**ncx-3, Na/Ca eXchangers in Caenorhabditis elegans**

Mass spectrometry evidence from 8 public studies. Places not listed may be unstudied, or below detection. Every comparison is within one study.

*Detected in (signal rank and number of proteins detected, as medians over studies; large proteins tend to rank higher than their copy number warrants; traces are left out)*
* young adult  no. 2700 of 5200 (2 studies, 2500 to 3000)
* whole animal  no. 3400 of 6000 (1 study)
* whole organism  no. 3500 of 5300 (1 study)

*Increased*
* day 6 vs day 0, wild type, in insoluble protein aggregates from Caenorhabditis elegans: 3.7× (n=3)
* 200 µg/mL silica nanoparticles vs water mock control, in whole 4-day-old adult Caenorhabditis elegans EG1285 unc-47p::GFP GABAergic reporter worms: 2.2× (n=6)

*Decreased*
* added Sip1 vs no added chaperone, in soluble fraction of lysate from non-synchronized hsp-17 deletion Caenorhabditis elegans heated at 37 °C: 1.6× (n=4)

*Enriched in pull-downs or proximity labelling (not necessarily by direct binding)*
* SUTU-7::TurboID pull-down vs SEC-61.B TurboID control, in streptavidin pull-downs of biotinylated proteins from whole L4/young adult Caenorhabditis elegans MP3 strain: 3.2× (n=3)
* SUTU-7::TurboID pull-down in maco-1 mutant vs SEC-61.B TurboID control, in streptavidin pull-downs of biotinylated proteins from whole L4/young adult Caenorhabditis elegans MP3 strain: 5.3× (n=3)